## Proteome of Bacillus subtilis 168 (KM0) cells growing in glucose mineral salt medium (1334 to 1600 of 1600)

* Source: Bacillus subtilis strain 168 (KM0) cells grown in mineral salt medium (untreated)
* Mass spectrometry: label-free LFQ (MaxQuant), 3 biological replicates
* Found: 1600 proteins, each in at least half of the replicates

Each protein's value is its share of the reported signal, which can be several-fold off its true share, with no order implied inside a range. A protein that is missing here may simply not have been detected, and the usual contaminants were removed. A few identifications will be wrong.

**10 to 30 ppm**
gene_name,protein_id,name
acuB,P39066,Acetoin utilization protein AcuB
amiN,O34640,Amicoumacin kinase
asnH,P42113,Asparagine synthetase [glutamine-hydrolyzing] 2
bceR,O34951,Sensory transduction protein BceR
cdaA,Q45589,Cyclic di-AMP synthase CdaA
cgeE,P42093,Uncharacterized N-acetyltransferase CgeE
cheD,P40404,Chemoreceptor glutamine deamidase CheD
citR,P39127,HTH-type transcriptional regulator CitR
clpQ,P39070,ATP-dependent protease subunit ClpQ
coaA,P54556,Pantothenate kinase
coaE,O34932,Dephospho-CoA kinase
cobB,O07595,NAD-dependent protein deacetylase
comP,Q99027,Sensor histidine kinase ComP
csaA,P37584,Probable chaperone CsaA
csbC,P46333,Probable metabolite transport protein CsbC
csbD,P70964,Stress response protein CsbD
darB,O31698,Cyclic di-AMP receptor B
dctA,P96603,C4-dicarboxylate transport protein
dgk,P37530,Deoxyguanosine kinase
divIB,P16655,Cell division protein DivIB
dnaC,P37469,Replicative DNA helicase DnaC
dnmA,O31504,DNA methyltransferase A
fadE,O32176,Probable acyl-CoA dehydrogenase
fadH,O34717,"Probable 2,4-dienoyl-CoA reductase [(2E)-enoyl-CoA-producing]"
fer,P50727,Ferredoxin
flhP,P39753,Flagellar hook-basal body complex protein FlhP
fliP,P35528,Flagellar biosynthetic protein FliP
fni,P50740,Isopentenyl-diphosphate delta-isomerase
gamR,O31459,HTH-type transcriptional repressor GamR
gbsR,P71015,HTH-type transcriptional repressor GbsR
gdpP,P37484,Cyclic-di-AMP phosphodiesterase GdpP
ggaA,P46917,Minor teichoic acid biosynthesis protein GgaA
glvR,P54717,HTH-type transcriptional regulator GlvR
hflX,P94478,GTPase HflX
holA,P54459,DNA polymerase III subunit delta
hrcA,P25499,Heat-inducible transcription repressor HrcA
iolC,P42414,5-dehydro-2-deoxygluconokinase
iolG,P26935,Inositol 2-dehydrogenase/D-chiro-inositol 3-dehydrogenase
kduD,P50842,2-dehydro-3-deoxy-D-gluconate 5-dehydrogenase
mcsA,P37569,Protein-arginine kinase activator protein
mdtP,O32182,Multidrug transporter protein MdtP
mecA,P37958,Adapter protein MecA 1
mgfK,O06974,Gluconeogenesis factor
mgsR,P54503,Regulatory protein MgsR
mhqD,O34842,Putative hydrolase MhqD
minC,Q01463,Septum site-determining protein MinC
mnmM,O34614,tRNA (mnm(5)s(2)U34)-methyltransferase
mntH,P96593,Divalent metal cation transporter MntH
moaC,O05520,Cyclic pyranopterin monophosphate synthase
mtrA,Q797A7,Methylthioribose transporter
mutM,O34403,Formamidopyrimidine-DNA glycosylase
ndoA,P96622,Endoribonuclease EndoA
opuE,O06493,Osmoregulated proline transporter OpuE
panE,O34661,2-dehydropantoate 2-reductase
pcp,P28618,Pyrrolidone-carboxylate peptidase
pcrB,O34790,Heptaprenylglyceryl phosphate synthase
perR,P71086,Peroxide operon regulator
pfyP,O34627,Blue-light photoreceptor
pksM,P40872,Polyketide synthase PksM
pksR,O31784,Polyketide synthase PksR
plsY,Q45064,Glycerol-3-phosphate acyltransferase
prkC,O34507,Serine/threonine-protein kinase PrkC
prmC,P45873,Release factor glutamine methyltransferase
proG,Q00777,Pyrroline-5-carboxylate reductase 3
putB,P94390,Proline dehydrogenase 2
putR,P94393,Proline-responsive transcriptional activator PutR
pxpC,Q7WY77,5-oxoprolinase subunit C
qcrC,P46913,Menaquinol:cytochrome c reductase cytochrome c subunit
queD,O31676,"6-carboxy-5,6,7,8-tetrahydropterin synthase"
racE,P94556,Glutamate racemase 1
radA,P37572,DNA repair protein RadA
rarA,O34528,Replication-associated recombination protein A
recF,P05651,DNA replication and repair protein RecF
recR,P24277,Recombination protein RecR
resC,P35162,Cytochrome c biogenesis protein ResC
rghR,O32236,HTH-type transcriptional repressor RghR
ribE,P16440,Riboflavin synthase
rlmP,P94538,23S rRNA (guanosine(2553)-2'-O)-methyltransferase RlmP
rnhB,O31744,Ribonuclease HII
rnz,P54548,Ribonuclease Z
rocR,P38022,Transcriptional activator RocR
rulQ,P32729,RNA-binding protein YlxQ
scpB,P35155,Segregation and condensation protein B
sigL,P24219,RNA polymerase sigma-54 factor
sigX,P35165,ECF RNA polymerase sigma factor SigX
sirC,O34813,Precorrin-2 dehydrogenase
skfA,O31422,Sporulation killing factor
skfB,O31423,Sporulation killing factor maturation protein SkfB
slrA,P0C8M5,Transcriptional regulator SlrA
spoIIAA,P10727,Anti-sigma F factor antagonist
spoIIIE,P21458,DNA translocase SpoIIIE
tcyC,P39456,L-cystine import ATP-binding protein TcyC
thiL,O05514,Thiamine-monophosphate kinase
thrZ,P18256,Threonine--tRNA ligase 2
tlpC,P39209,Methyl-accepting chemotaxis protein TlpC
tmcAL,O34513,tRNA(Met) cytidine acetate ligase
treA,P39795,Trehalose-6-phosphate hydrolase
treR,P39796,HTH-type transcriptional regulator TreR
trmK,P54471,tRNA (adenine(22)-N(1))-methyltransferase
trpA,P07601,Tryptophan synthase alpha chain
truA,P70973,tRNA pseudouridine synthase A
tseB,P54396,Probable cell wall elongation regulator TseB
uvrC,P14951,UvrABC system protein C
xerD,P46352,Tyrosine recombinase XerD
xseB,P54522,Exodeoxyribonuclease 7 small subunit
yaaL,P37533,Uncharacterized protein YaaL
yabA,P37542,Replication initiation control protein YabA
yabB,P37543,Probable RNA methyltransferase YabB
ybfF,O31446,Uncharacterized protein YbfF
ybgF,O31462,Uncharacterized amino acid permease YbgF
ybgG,O31463,Homocysteine S-methyltransferase YbgG
ybxB,P37872,Uncharacterized protein YbxB
ybxG,P54425,Probable threonine/serine transporter YbxG
ybyB,O31441,Uncharacterized protein YbyB
ycbG,P42239,Uncharacterized HTH-type transcriptional regulator YcbG
ycbJ,P42242,Uncharacterized protein YcbJ
ycsG,P42964,Uncharacterized membrane protein YcsG
ydaD,P80873,General stress protein 39
yddM,P96650,Uncharacterized protein YddM
ydgH,P96706,Putative membrane protein YdgH
ydhI,O05501,Uncharacterized protein YdhI
ydhK,O05503,Uncharacterized protein YdhK
ydiP,O34680,Type II methyltransferase M2.BsuMI
ydjA,O34303,Type II restriction enzyme BsuMI component YdjA
yezE,Q7WY76,Uncharacterized HTH-type transcriptional regulator YezE
yfkJ,O35016,Low molecular weight protein-tyrosine-phosphatase YfkJ
yfmF,O34510,Fe(3+)-citrate import ATP-binding protein YfmF
ygaD,P71082,Putative multidrug export ATP-binding/permease protein YgaD
yhaP,O07523,Uncharacterized protein YhaP
yhbJ,O31593,Putative efflux system component YhbJ
yhxD,P40398,Uncharacterized oxidoreductase YhxD
yisP,O06728,Farnesyl diphosphate phosphatase YisP
yitH,O06743,Uncharacterized N-acetyltransferase YitH
yjbC,O31601,Putative acetyltransferase YjbC
yjdI,O31650,Putative Cys-tRNA(Pro)/Cys-tRNA(Cys) deacylase YjdI
yjhA,O34725,Uncharacterized lipoprotein YjhA
ykfB,O34508,L-Ala-D/L-Glu epimerase
ykoC,O34572,Putative HMP/thiamine permease protein YkoC
ykuN,O34737,Probable flavodoxin 1
ylxH,P40742,Flagellum site-determining protein YlxH
ymaE,O31787,Uncharacterized protein YmaE
ynbB,P94479,Uncharacterized protein YnbB
yoaH,C0SP89,Putative methyl-accepting chemotaxis protein YoaH
yokA,O32006,Resolvase homolog YokA
yokB,O32005,SPbeta prophage-derived uncharacterized lipoprotein YokB
yokI,O31998,Toxin YokI
yolB,O31993,SPbeta prophage-derived uncharacterized protein YolB
yopC,O31935,Putative toxin YopC
yopH,O31930,SPbeta prophage-derived uncharacterized protein YopH
yopS,O34766,SPbeta prophage-derived uncharacterized HTH-type transcriptional regulator YopS
yozE,O31864,UPF0346 protein YozE
ypoC,P39789,Uncharacterized protein YpoC
yqaR,P45914,Uncharacterized protein YqaR
yqbC,P45919,Uncharacterized protein YqbC
yqeK,P54456,"Bis(5'-nucleosyl)-tetraphosphatase, symmetrical"
yqeM,P54458,Putative methyltransferase YqeM
yqgS,P54496,Lipoteichoic acid synthase-like YqgS
yqjN,P54551,Uncharacterized protein YqjN
yqjQ,P54554,Uncharacterized oxidoreductase YqjQ
yqxK,P38423,Uncharacterized protein YqxK
yrhD,O05396,Uncharacterized protein YrhD
yrkD,P54431,Uncharacterized protein YrkD
yscB,P94517,Uncharacterized protein YscB
ysmB,P97247,Uncharacterized HTH-type transcriptional regulator YsmB
ytkD,O35013,Putative 8-oxo-dGTP diphosphatase YtkD
ytkK,O34308,Putative oxidoreductase YtkK
yubF,O32082,Uncharacterized membrane protein YubF
yuiD,O32107,Uncharacterized membrane protein YuiD
yukB,C0SPA7,ESX secretion system protein YukB
yukC,P71070,ESX secretion system protein YukC
yumB,O05267,NADH dehydrogenase-like protein YumB
yutD,O32127,Putative antitoxin YutD
yvaG,O32229,Uncharacterized oxidoreductase YvaG
yvaP,O32238,Uncharacterized HTH-type transcriptional regulator YvaP
yvaV,C0SPB8,Putative HTH-type transcriptional regulator YvaV
yvcN,O06977,Uncharacterized acetyltransferase YvcN
yvrN,P46324,Uncharacterized ABC transporter permease YvrN
yvyG,P39808,Uncharacterized protein YvyG
ywdF,P39614,Uncharacterized glycosyltransferase YwdF
ywfO,P39651,Uncharacterized protein YwfO
ywzC,O32280,UPF0741 protein YwzC
yxaI,P42108,Uncharacterized protein YxaI
yxeC,P54942,Uncharacterized protein YxeC
yxeQ,P54956,Uncharacterized protein YxeQ
yycH,Q794W0,Two-component system WalR/WalK regulatory protein YycH
yyzM,C0H3V8,Uncharacterized protein YyzM

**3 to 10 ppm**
symbol,accession,protein_name
alsD,Q04777,Alpha-acetolactate decarboxylase
bglH,P40740,Aryl-phospho-beta-D-glucosidase BglH
bshB1,P42981,N-acetyl-alpha-D-glucosaminyl L-malate deacetylase 1
dinB,Q02886,Protein DinB
dnaG,P05096,DNA primase
ecfAB,P70970,Energy-coupling factor transporter ATP-binding protein EcfA2
efeU,P39595,Iron permease EfeU
epsN,Q795J3,Putative pyridoxal phosphate-dependent aminotransferase EpsN
glpP,P30300,Glycerol uptake operon antiterminator regulatory protein
glxK,P42100,Glycerate kinase
gntP,P12012,Gluconate permease
hemW,P54304,Heme chaperone HemW
holB,P37540,DNA polymerase III subunit delta'
int,P96629,ICEBs1 integrase
kinC,P39764,Sporulation kinase C
kinE,O31661,Sporulation kinase E
licR,P46321,Probable licABCH operon regulator
menC,O34514,o-succinylbenzoate synthase
menF,P23973,Isochorismate synthase MenF
miaA,O31795,tRNA dimethylallyltransferase
misCB,P54544,Membrane protein insertase MisCB
mleN,P54571,Malate-2H(+)/Na(+)-lactate antiporter
moeB,O31702,Molybdopterin-synthase adenylyltransferase
mutL,P49850,DNA mismatch repair protein MutL
niaP,O34691,Putative niacin/nicotinamide transporter NiaP
nupG,P42312,Purine nucleoside transport protein NupG
pksB,O34769,Probable polyketide biosynthesis zinc-dependent hydrolase PksB
pksG,P40830,Polyketide biosynthesis 3-hydroxy-3-methylglutaryl-ACP synthase PksG
pksL,Q05470,Polyketide synthase PksL
priA,P94461,Replication restart protein PriA
recG,O34942,ATP-dependent DNA helicase RecG
recQ,O34748,ATP-dependent DNA helicase RecQ
ribT,P17622,Protein RibT
rlmH,Q45601,Ribosomal RNA large subunit methyltransferase H
rocB,P39635,Protein RocB
rsbQ,O07015,Sigma factor SigB regulation protein RsbQ
sdhC,P08064,Succinate dehydrogenase cytochrome b558 subunit
ssbB,C0SPB6,Single-stranded DNA-binding protein B
steT,O34739,Serine/threonine exchanger SteT
tcyB,P42200,L-cystine transport system permease protein TcyB
tcyP,P54596,L-cystine uptake protein TcyP
thiM,P39593,Hydroxyethylthiazole kinase
treP,P39794,PTS system trehalose-specific EIIBC component
ydeI,P96666,Uncharacterized protein YdeI
ydeJ,P96667,Uncharacterized lipoprotein YdeJ
ydfF,P96683,Uncharacterized HTH-type transcriptional regulator YdfF
yerA,O34909,Putative adenine deaminase YerA
yfhH,O31576,Uncharacterized protein YfhH
yhcI,P54593,Uncharacterized protein YhcI
yhcY,O07527,Sensor histidine kinase YhcY
yhdF,O07575,Uncharacterized oxidoreductase YhdF
yhfF,O07604,Uncharacterized protein YhfF
ykfC,O35010,Gamma-D-glutamyl-L-lysine dipeptidyl-peptidase
ylbC,O34586,Uncharacterized membrane protein YlbC
ylbG,O34658,UPF0298 protein YlbG
yloC,O34441,Endoribonuclease YloC
ymfC,O31761,Uncharacterized HTH-type transcriptional regulator YmfC
yolA,O31994,SPbeta prophage-derived uncharacterized protein YolA
yplP,P54156,Putative sigma L-dependent transcriptional regulator YplP
yprA,P50830,Uncharacterized ATP-dependent helicase YprA
yrbC,P94447,Probable transcriptional regulatory protein YrbC
yrpD,O05411,Uncharacterized protein YrpD
yrrS,O32031,Uncharacterized membrane protein YrrS
yrvJ,O32041,Putative N-acetylmuramoyl-L-alanine amidase YrvJ
yrzA,O32030,Uncharacterized protein YrzA
ysnF,P94560,Stress response protein YsnF
ytkA,P40768,Uncharacterized protein YtkA
ytrP,O34325,Uncharacterized protein YtrP
yueE,O32098,Putative phosphohydrolase YueE
yvbT,O32254,Uncharacterized protein YvbT
yvcA,O06965,Putative lipoprotein YvcA
yvcP,O06978,Uncharacterized transcriptional regulatory protein YvcP
yvqK,O34899,Corrinoid adenosyltransferase
ywhA,P70993,Uncharacterized HTH-type transcriptional regulator YwhA
ywhB,P70994,2-hydroxymuconate tautomerase
ywhC,P70995,Putative zinc metalloprotease YwhC
yxeO,P54954,Probable amino-acid import ATP-binding protein YxeO
znuC,O34946,High-affinity zinc uptake system ATP-binding protein ZnuC

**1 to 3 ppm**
gene_name,accession,name
lytT,P94514,Sensory transduction protein LytT
rnhA,P54162,14.7 kDa ribonuclease H-like protein
tagO,O34753,Probable undecaprenyl-phosphate N-acetylglucosaminyl 1-phosphate transferase